RMND1 – DUF155 domain-containing protein in Gallus gallus [E1BQW2]

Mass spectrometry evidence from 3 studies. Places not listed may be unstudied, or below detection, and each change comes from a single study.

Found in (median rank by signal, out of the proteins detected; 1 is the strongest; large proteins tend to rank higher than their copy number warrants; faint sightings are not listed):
  liver [no. 3600 of 5300 (1 study)]

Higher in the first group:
  chondrogenic micromass cultures from chicken embryonic limb bud chondroprogenitor cells; day 15 vs day 1 of chondrogenic culture: 1.9x (n=3)
  chondrogenic micromass cultures from chicken embryonic limb bud chondroprogenitor cells; day 6 vs day 1 of chondrogenic culture: 1.7x (n=3)

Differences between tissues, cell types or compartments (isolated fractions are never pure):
  Gallus gallus embryo cells; migrasomes (trypsin) vs cell body: 1.5x higher (n=2)